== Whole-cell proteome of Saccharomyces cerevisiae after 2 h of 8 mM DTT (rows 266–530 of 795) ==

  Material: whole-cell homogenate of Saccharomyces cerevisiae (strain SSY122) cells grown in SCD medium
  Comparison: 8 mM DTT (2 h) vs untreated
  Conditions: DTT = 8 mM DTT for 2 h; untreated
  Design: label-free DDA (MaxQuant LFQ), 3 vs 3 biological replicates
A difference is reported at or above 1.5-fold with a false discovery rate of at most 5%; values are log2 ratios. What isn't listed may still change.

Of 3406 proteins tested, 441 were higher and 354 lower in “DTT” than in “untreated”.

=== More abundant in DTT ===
TOS1 (Probable circularly permuted 1,3-beta-glucanase TOS1) [P38288]: +2.0; POF1 (Nicotinamide mononucleotide adenylyltransferase) [P25576]: +2.0; MSB1 (Morphogenesis-related protein MSB1) [P21339]: +2.0; NTA1 (Protein N-terminal amidase) [P40354]: +1.9; RCN2 (Regulator of calcineurin 2) [Q12044]: +1.9; KAR2 (Endoplasmic reticulum chaperone BiP) [P16474]: +1.9; LDH1 (Lipid droplet hydrolase 1) [P38139]: +1.9; YNL208W (Uncharacterized protein YNL208W) [P40159]: +1.9.
PST1 (Cell wall mannoprotein PST1) [Q12355]: +1.9; EUG1 (Protein disulfide-isomerase EUG1) [P32474]: +1.9; SNA3 (Protein SNA3) [P14359]: +1.9; UGA1 (4-aminobutyrate aminotransferase) [P17649]: +1.9; PSK1 (Serine/threonine-protein kinase PSK1) [P31374]: +1.8; ROY1 (Non-SCF-type F-box protein ROY1) [Q04847]: +1.8; RIM20 (pH-response regulator protein palA/RIM20) [Q12033]: +1.8; CHS7 (Chitin synthase export chaperone) [P38843]: +1.8.
CPR2 (Peptidyl-prolyl cis-trans isomerase B) [P23285]: +1.7; GLO1 (Glyoxalase I) [P50107]: +1.7; YJR096W (Uncharacterized oxidoreductase YJR096W) [P47137]: +1.7; SDH6 (Succinate dehydrogenase assembly factor 1, mitochondrial) [Q3E785]: +1.7; OYE2 (NADPH dehydrogenase 2) [Q03558]: +1.7; HSL1 (Probable serine/threonine-protein kinase HSL1) [P34244]: +1.7; OPY2 (Protein OPY2) [Q06810]: +1.7; DPB2 (DNA polymerase epsilon subunit B) [P24482]: +1.7.
SNX4 (Sorting nexin-4) [P47057]: +1.7; YOS9 (Protein OS-9 homolog) [Q99220]: +1.7; ECM4 (Glutathione S-transferase omega-like 2) [P36156]: +1.7; STE11 (Serine/threonine-protein kinase STE11) [P23561]: +1.7; BNI1 (Protein BNI1) [P41832]: +1.7; TPS1 (Alpha,alpha-trehalose-phosphate synthase [UDP-forming] 56 kDa subunit) [Q00764]: +1.6; PUN1 (Protein PUN1) [Q06991]: +1.6; PET54 (Protein PET54) [P10834]: +1.6.
GAL83 (SNF1 protein kinase subunit beta-3) [Q04739]: +1.6; COQ3 (Ubiquinone biosynthesis O-methyltransferase, mitochondrial) [P27680]: +1.6; SLT2 (Mitogen-activated protein kinase SLT2/MPK1) [Q00772]: +1.6; APE1 (Vacuolar aminopeptidase 1) [P14904]: +1.5; NTH1 (Cytosolic neutral trehalase) [P32356]: +1.5; COQ6 (Ubiquinone biosynthesis monooxygenase COQ6, mitochondrial) [P53318]: +1.5; LAM6 (Membrane-anchored lipid-binding protein LAM6) [Q08001]: +1.5; PCL6 (PHO85 cyclin-6) [P40038]: +1.5.
PEP4 (Saccharopepsin) [P07267]: +1.5; GFA1 (Glutamine--fructose-6-phosphate aminotransferase [isomerizing]) [P14742]: +1.5; STE6 (Alpha-factor-transporting ATPase) [P12866]: +1.5; SEC6 (Exocyst complex component SEC6) [P32844]: +1.5; CTR1 (Copper transport protein CTR1) [P49573]: +1.5; YGP1 (Protein YGP1) [P38616]: +1.5; ORM2 (Protein ORM2) [Q06144]: +1.5; SEC9 (Protein transport protein SEC9) [P40357]: +1.5.
GEM1 (Mitochondrial Rho GTPase 1) [P39722]: +1.5; YGL039W (Putative uncharacterized oxidoreductase YGL039W) [P53183]: +1.5; YSC83 (UPF0744 protein YSC83) [P32792]: +1.5; PDI1 (Protein disulfide-isomerase) [P17967]: +1.4; YBR085C-A (Uncharacterized protein YBR085C-A) [O43137]: +1.4; USA1 (U1 SNP1-associating protein 1) [Q03714]: +1.4; INP52 (Polyphosphatidylinositol phosphatase INP52) [P50942]: +1.4; GRX1 (Glutaredoxin-1) [P25373]: +1.4.
ERP2 (Protein ERP2) [P39704]: +1.4; MPD1 (Protein disulfide-isomerase MPD1) [Q12404]: +1.4; BGL2 (Glucan 1,3-beta-glucosidase) [P15703]: +1.4; ADD66 (Proteasome assembly chaperone 2) [P36040]: +1.4; KTR1 (Alpha-1,2 mannosyltransferase KTR1) [P27810]: +1.4; PNC1 (Nicotinamidase) [P53184]: +1.4; RSE1 (Pre-mRNA-splicing factor RSE1) [Q04693]: +1.4; OPI10 (Protein OPI10) [Q08202]: +1.4.
MSP1 (Outer mitochondrial transmembrane helix translocase) [P28737]: +1.4; GRE3 (NADPH-dependent aldose reductase GRE3) [P38715]: +1.4; CWC25 (Pre-mRNA-splicing factor CWC25) [P53854]: +1.4; HSP104 (Heat shock protein 104) [P31539]: +1.4; HUL5 (E3 ubiquitin-protein ligase HUL5) [P53119]: +1.4; SKI7 (Superkiller protein 7) [Q08491]: +1.4; SKG3 (Protein SKG3) [Q06315]: +1.4; CAR2 (Ornithine aminotransferase) [P07991]: +1.3.
FRE1 (Ferric/cupric reductase transmembrane component 1) [P32791]: +1.3; YLR345W (Putative 6-phosphofructo-2-kinase/fructose-2,6-bisphosphatase YLR345W) [Q06137]: +1.3; UIP3 (ULP1-interacting protein 3) [P39547]: +1.3; LCL2 (Long chronological lifespan protein 2) [Q08045]: +1.3; UFD1 (Ubiquitin fusion degradation protein 1) [P53044]: +1.3; YNL134C (Uncharacterized protein YNL134C) [P53912]: +1.3; ASK10 (Activator of SKN7 protein 10) [P48361]: +1.3; YAK1 (Dual specificity protein kinase YAK1) [P14680]: +1.3.
TAO3 (Cell morphogenesis protein PAG1) [P40468]: +1.3; NNR1 (NAD(P)H-hydrate epimerase) [P40165]: +1.3; PDE1 (3',5'-cyclic-nucleotide phosphodiesterase 1) [P22434]: +1.3; TSA1 (Peroxiredoxin TSA1) [P34760]: +1.3; UBP15 (Ubiquitin carboxyl-terminal hydrolase 15) [P50101]: +1.3; PBI2 (Protease B inhibitor 2) [P0CT04]: +1.3; CUL3 (Cullin-3) [P53202]: +1.3; GYP1 (GTPase-activating protein GYP1) [Q08484]: +1.3.
YOR020W-A (Uncharacterized protein YOR020W-A) [Q3E824]: +1.3; DCS1 (m7GpppX diphosphatase) [Q06151]: +1.3; HEM13 (Oxygen-dependent coproporphyrinogen-III oxidase) [P11353]: +1.2; ENO1 (Enolase 1) [P00924]: +1.2; MOD5 (tRNA dimethylallyltransferase) [P07884]: +1.2; COS9 (Protein COS9) [P36034]: +1.2; YDR061W (Uncharacterized ABC transporter ATP-binding protein YDR061W) [Q12298]: +1.2; YBR053C (Uncharacterized protein YBR053C) [P38235]: +1.2.
IRC6 (Increased recombination centers protein 6) [P43615]: +1.2; ERV29 (ER-derived vesicles protein ERV29) [P53337]: +1.2; LHS1 (Heat shock protein 70 homolog LHS1) [P36016]: +1.2; ACB1 (Acyl-CoA-binding protein) [P31787]: +1.2; PRX1 (Peroxiredoxin PRX1, mitochondrial) [P34227]: +1.2; YDR476C (Uncharacterized protein YDR476C) [Q03362]: +1.2; AIM3 (Altered inheritance of mitochondria protein 3) [P38266]: +1.2; CLP1 (mRNA cleavage and polyadenylation factor CLP1) [Q08685]: +1.2.
FRD1 (Fumarate reductase 1) [P32614]: +1.2; TMT1 (Trans-aconitate 3-methyltransferase) [P32643]: +1.2; KTR4 (Probable mannosyltransferase KTR4) [P38131]: +1.2; XKS1 (Xylulose kinase) [P42826]: +1.2; GRE2 (NADPH-dependent methylglyoxal reductase GRE2) [Q12068]: +1.2; SSA1 (Heat shock protein SSA1) [P10591]: +1.2; STF1 (F(1)-ATPase inhibitor STF1, mitochondrial) [P01098]: +1.2; BAT2 (Branched-chain-amino-acid aminotransferase, cytosolic) [P47176]: +1.2.
PTC1 (Protein phosphatase 2C homolog 1) [P35182]: +1.2; GID8 (GID complex subunit 8) [P40208]: +1.2; GPD1 (Glycerol-3-phosphate dehydrogenase [NAD(+)] 1) [Q00055]: +1.1; UNG1 (Uracil-DNA glycosylase) [P12887]: +1.1; NUS1 (Dehydrodolichyl diphosphate synthase complex subunit NUS1) [Q12063]: +1.1; CHS6 (Chitin biosynthesis protein CHS6) [P40955]: +1.1; TLG2 (t-SNARE affecting a late Golgi compartment protein 2) [Q08144]: +1.1; FYV10 (GID complex subunit 9) [P40492]: +1.1.
GPI12 (N-acetylglucosaminyl-phosphatidylinositol de-N-acetylase) [P23797]: +1.1; YKL100C (Probable intramembrane protease YKL100C) [P34248]: +1.1; GPA2 (Guanine nucleotide-binding protein alpha-2 subunit) [P10823]: +1.1; HSP82 (ATP-dependent molecular chaperone HSP82) [P02829]: +1.1; SNX41 (Sorting nexin-41) [Q04053]: +1.1; MDR1 (GTPase-activating protein GYP2) [P53258]: +1.1; CWP1 (Cell wall protein CWP1) [P28319]: +1.1; YPR1 (Aldehyde reductase YPR1) [Q12458]: +1.1.
PPN2 (Zinc-dependent endopolyphosphatase) [P40152]: +1.1; YNL320W (Uncharacterized membrane protein YNL320W) [P42840]: +1.1; PRC1 (Carboxypeptidase Y) [P00729]: +1.1; SEC2 (Rab guanine nucleotide exchange factor SEC2) [P17065]: +1.1.

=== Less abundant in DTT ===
RPS17B/RPS17A (Small ribosomal subunit protein eS17B) [P14127]: -1.0; YPR010C-A (UPF0495 protein YPR010C-A) [A5Z2X5]: -1.0; RPL25 (Large ribosomal subunit protein uL23) [P04456]: -1.0; RPL20B/RPL20A (Large ribosomal subunit protein eL20B) [P0CX24]: -1.0; RPL21A (Large ribosomal subunit protein eL21A) [Q02753]: -1.0; RPL4A (Large ribosomal subunit protein uL4A) [P10664]: -1.0; RPL24B (Large ribosomal subunit protein eL24B) [P24000]: -1.0; RPL3 (Large ribosomal subunit protein uL3) [P14126]: -1.0; RPL1B/RPL1A (Large ribosomal subunit protein uL1B) [P0CX44]: -1.0; HNM1 (Choline transporter) [P19807]: -1.0; SLX9 (Ribosome biogenesis protein SLX9) [P53251]: -0.9; COX5A (Cytochrome c oxidase subunit 5A, mitochondrial) [P00424]: -0.9; RPS30B/RPS30A (Small ribosomal subunit protein eS30B) [P0CX34]: -0.9; RPL14B/RPL14A (Large ribosomal subunit protein eL14B) [P38754]: -0.9.
MYO1 (Myosin-1) [P08964]: -0.9; RPP2B (Large ribosomal subunit protein P2B) [P02400]: -0.9; RPL31A (Large ribosomal subunit protein eL31A) [P0C2H8]: -0.9; RLF2 (Chromatin assembly factor 1 subunit A) [Q12495]: -0.9; NOG2 (Nucleolar GTP-binding protein 2) [P53742]: -0.9; RPS9A (Small ribosomal subunit protein uS4A) [O13516]: -0.9; RPL13B (Large ribosomal subunit protein eL13B) [P40212]: -0.9; RPL30 (Large ribosomal subunit protein eL30) [P14120]: -0.9; RPL35B/RPL35A (Large ribosomal subunit protein uL29B) [P0CX85]: -0.9; UBP10 (Ubiquitin carboxyl-terminal hydrolase 10) [P53874]: -0.9; RPP1A (Large ribosomal subunit protein P1A) [P05318]: -0.9; MRD1 (Multiple RNA-binding domain-containing protein 1) [Q06106]: -0.9; RPL28 (Large ribosomal subunit protein uL15) [P02406]: -0.9; TAT1 (Valine/tyrosine/tryptophan amino-acid permease 1) [P38085]: -0.9.
RPL17B (Large ribosomal subunit protein uL22B) [P46990]: -0.9; RPL38 (Large ribosomal subunit protein eL38) [P49167]: -0.9; MRPL33 (Large ribosomal subunit protein uL30m) [P20084]: -0.9; RPL11B/RPL11A (Large ribosomal subunit protein uL5B) [Q3E757]: -0.9; CIR2 (Probable electron transfer flavoprotein-ubiquinone oxidoreductase, mitochondrial) [Q08822]: -0.9; RPL2B/RPL2A (Large ribosomal subunit protein uL2B) [P0CX46]: -0.9; RPS29A (Small ribosomal subunit protein uS14A) [P41057]: -0.9; RPL9A (Large ribosomal subunit protein uL6A) [P05738]: -0.9; STE2 (Pheromone alpha factor receptor) [D6VTK4]: -0.9; SDH2 (Succinate dehydrogenase [ubiquinone] iron-sulfur subunit, mitochondrial) [P21801]: -0.9; RPS12 (Small ribosomal subunit protein eS12) [P48589]: -0.9; CHO2 (Phosphatidylethanolamine N-methyltransferase) [P05374]: -0.9; MAK16 (Protein MAK16) [P10962]: -0.9; CYT1 (Cytochrome c1, heme protein, mitochondrial) [P07143]: -0.9.
AAH1 (Adenine deaminase) [P53909]: -0.9; YHB1 (Flavohemoprotein) [P39676]: -0.9; INH1 (F(1)-ATPase inhibitor IF(1), mitochondrial) [P01097]: -0.9; THI7/THI72 (Thiamine transporter) [Q05998]: -0.9; ERG24 (Delta(14)-sterol reductase ERG24) [P32462]: -0.9; DBP3 (ATP-dependent RNA helicase DBP3) [P20447]: -0.9; NOP13 (Nucleolar protein 13) [P53883]: -0.9; RPL8B (Large ribosomal subunit protein eL8B) [P29453]: -0.9; RPS27B/RPS27A (Small ribosomal subunit protein eS27B) [P38711]: -0.9; CYB5 (Cytochrome b5) [P40312]: -0.9; SUR7 (Protein SUR7) [P54003]: -0.9; RPL43B/RPL43A (Large ribosomal subunit protein eL43B) [P0CX26]: -0.9; RPP0 (Large ribosomal subunit protein uL10) [P05317]: -0.9; YPR114W (Uncharacterized TLC domain-containing protein YPR114W) [Q06107]: -0.8.
MRP21 (Small ribosomal subunit protein bS21m) [P38175]: -0.8; MPP10 (U3 small nucleolar RNA-associated protein MPP10) [P47083]: -0.8; YGR283C (Putative methyltransferase YGR283C) [P53336]: -0.8; RPL7A (Large ribosomal subunit protein uL30A) [P05737]: -0.8; MTO1 (Mitochondrial translation optimization protein 1) [P53070]: -0.8; RPS18B/RPS18A (Small ribosomal subunit protein uS13B) [P0CX56]: -0.8; EXP1 (ER export of PMA1 protein 1) [Q07541]: -0.8; ZEO1 (Protein ZEO1) [Q08245]: -0.8; YML018C (Uncharacterized vacuolar membrane protein YML018C) [Q03730]: -0.8; YCR043C (Uncharacterized protein YCR043C) [P25361]: -0.8; RPS14B (Small ribosomal subunit protein uS11B) [P39516]: -0.8; ERG5 (C-22 sterol desaturase ERG5) [P54781]: -0.8; MOT3 (Transcriptional activator/repressor MOT3) [P54785]: -0.8; RPS4B/RPS4A (Small ribosomal subunit protein eS4B) [P0CX36]: -0.8.
HXT3 (Low-affinity glucose transporter HXT3) [P32466]: -0.8; TMA23 (Protein TMA23) [Q03525]: -0.8; MAE1 (NAD-dependent malic enzyme, mitochondrial) [P36013]: -0.8; STE18 (Guanine nucleotide-binding protein subunit gamma) [P18852]: -0.8; ILV3 (Dihydroxy-acid dehydratase, mitochondrial) [P39522]: -0.8; NOP15 (Ribosome biogenesis protein 15) [P53927]: -0.8; RPS19B/RPS19A (Small ribosomal subunit protein eS19B) [P07281]: -0.8; ERG25 (C-4 methylsterol oxidase ERG25) [P53045]: -0.8; HCA4 (ATP-dependent RNA helicase HCA4) [P20448]: -0.8; TAZ1 (Tafazzin) [Q06510]: -0.8; UTP23 (rRNA-processing protein UTP23) [Q12339]: -0.8; GUT2 (Glycerol-3-phosphate dehydrogenase, mitochondrial) [P32191]: -0.8; FAA3 (Long-chain-fatty-acid--CoA ligase 3) [P39002]: -0.8; NOB1 (20S-pre-rRNA D-site endonuclease NOB1) [Q08444]: -0.8.
MCM7 (DNA replication licensing factor MCM7) [P38132]: -0.8; SWR1 (Helicase SWR1) [Q05471]: -0.8; RPL12B/RPL12A (Large ribosomal subunit protein uL11B) [P0CX54]: -0.8; NOP12 (Nucleolar protein 12) [Q08208]: -0.8; RPL37A (Large ribosomal subunit protein eL37A) [P49166]: -0.8; LYS4 (Homoaconitase, mitochondrial) [P49367]: -0.8; RRP15 (Ribosomal RNA-processing protein 15) [Q06511]: -0.8; RPL33A (Large ribosomal subunit protein eL33A) [P05744]: -0.8; RPS16B/RPS16A (Small ribosomal subunit protein uS9B) [P0CX52]: -0.8; SEN2 (tRNA-splicing endonuclease subunit SEN2) [P16658]: -0.8; ARG3 (Ornithine carbamoyltransferase) [P05150]: -0.8; DHR2 (Probable ATP-dependent RNA helicase DHR2) [P36009]: -0.8; ARG5,6 (Protein ARG5,6, mitochondrial) [Q01217]: -0.8; MET6 (5-methyltetrahydropteroyltriglutamate--homocysteine methyltransferase) [P05694]: -0.8.
ARG8 (Acetylornithine aminotransferase, mitochondrial) [P18544]: -0.8; NSR1 (Nuclear localization sequence-binding protein) [P27476]: -0.8; FAL1 (ATP-dependent RNA helicase FAL1) [Q12099]: -0.8; HMG1 (3-hydroxy-3-methylglutaryl-coenzyme A reductase 1) [P12683]: -0.8; ELO3 (Fatty acid elongase 3) [P40319]: -0.8; CIC1 (Proteasome-interacting protein CIC1) [P38779]: -0.8; NOP53 (Ribosome biogenesis protein NOP53) [Q12080]: -0.8; SSF2 (Ribosome biogenesis protein SSF2) [Q12153]: -0.8; LCP5 (U3 small nucleolar ribonucleoprotein protein LCP5) [P40079]: -0.8; RPS24B/RPS24A (Small ribosomal subunit protein eS24B) [P0CX32]: -0.8; DUS3 (tRNA-dihydrouridine(47) synthase [NAD(P)(+)]) [Q06053]: -0.8; TMA16 (Translation machinery-associated protein 16) [Q08687]: -0.8; RPS7A (Small ribosomal subunit protein eS7A) [P26786]: -0.8; ARG1 (Argininosuccinate synthase) [P22768]: -0.8.
ASC1 (Small ribosomal subunit protein RACK1) [P38011]: -0.8; RRP5 (rRNA biogenesis protein RRP5) [Q05022]: -0.8; GDA1 (Guanosine-diphosphatase) [P32621]: -0.8; AGP1 (General amino acid permease AGP1) [P25376]: -0.7; SAM2 (S-adenosylmethionine synthase 2) [P19358]: -0.7; RPL6A (Large ribosomal subunit protein eL6A) [Q02326]: -0.7; YRR1 (Zinc finger transcription factor YRR1) [Q12172]: -0.7; ARX1 (Probable metalloprotease ARX1) [Q03862]: -0.7; QCR10 (Cytochrome b-c1 complex subunit 10, mitochondrial) [P37299]: -0.7; OLE1 (Acyl-CoA desaturase 1) [P21147]: -0.7; RPS9B (Small ribosomal subunit protein uS4B) [P05755]: -0.7; ILV2 (Acetolactate synthase catalytic subunit, mitochondrial) [P07342]: -0.7; DCG1 (Protein DCG1) [P32460]: -0.7; RPL4B (Large ribosomal subunit protein uL4B) [P49626]: -0.7.
YPR063C (Uncharacterized protein YPR063C) [Q12160]: -0.7; YDL157C (Uncharacterized protein YDL157C, mitochondrial) [Q12082]: -0.7; COR1 (Cytochrome b-c1 complex subunit 1, mitochondrial) [P07256]: -0.7; SSF1 (Ribosome biogenesis protein SSF1) [P38789]: -0.7; LEU9 (2-isopropylmalate synthase 2, mitochondrial) [Q12166]: -0.7; NCS2 (Cytoplasmic tRNA 2-thiolation protein 2) [P53923]: -0.7; RPL22B (Large ribosomal subunit protein eL22B) [P56628]: -0.7.